**rplO – Large ribosomal subunit protein uL15 in Pseudomonas aeruginosa [Q9HWF4]**

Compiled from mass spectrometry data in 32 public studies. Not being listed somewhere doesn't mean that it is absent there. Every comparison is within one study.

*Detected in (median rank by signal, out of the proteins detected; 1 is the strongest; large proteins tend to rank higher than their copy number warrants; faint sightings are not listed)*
* intracellular in epithelial cells (Pseudomonas aeruginosa with Homo sapiens); #43 of 4200 (1 study)
* cultured cells (Pseudomonas aeruginosa with Pseudomonas phage phiKZ); #44 of 3000 (2 studies, 38 to 49)
* cultured cells (Pseudomonas aeruginosa with Pseudomonas phage WCHPA-P1); #61 of 3400 (1 study)
* cultured cells; #110 of 2300 (22 studies, middle half 52 to 160)

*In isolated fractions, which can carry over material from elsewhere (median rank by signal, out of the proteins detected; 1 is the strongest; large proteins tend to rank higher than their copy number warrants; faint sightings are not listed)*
* cultured cells, soluble fraction; #12 of 2200 (1 study)
* cultured cells, membranes; #28 of 2000 (2 studies, 14 to 43)
* cultured cells, extracellular vesicles; #64 of 1500 (2 studies, 22 to 110)
* cultured cells, cell surface; #150 of 930 (1 study)
* cultured cells, culture medium; #120 of 440 (1 study)

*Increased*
* oxaborole-resistant mutant 10 vs wild type, in Pseudomonas aeruginosa cultured in LB medium to early stationary phase: 2.1x (n=4)
* oxaborole-resistant mutant 11 vs wild type, in Pseudomonas aeruginosa cultured in LB medium to early stationary phase: 2x (n=4)
* nutrient-replete growth vs 48 h nitrogen starvation, in Pseudomonas aeruginosa UCBPP-PA14 cells in MOPS minimal medium: 4.5x (n=4)
* 10 µM D3 vs DMSO, in Pseudomonas aeruginosa PAO1 cells: 2.3x (n=4)

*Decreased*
* SsoPox W263I lactonase vs inactive SsoPox 5A8, in Pseudomonas aeruginosa PA14 cultures: 1.6x (n=4)
* SsoPox W263I plus GcL lactonases vs inactive SsoPox 5A8, in Pseudomonas aeruginosa PA14 cultures: 1.7x (n=4)
* 6 h vs 1 h of growth, in Pseudomonas aeruginosa PA14 liquid cultures: 3.7x (n=4)
* 10 h vs 1 h of growth, in Pseudomonas aeruginosa PA14 liquid cultures: 4.3x (n=4)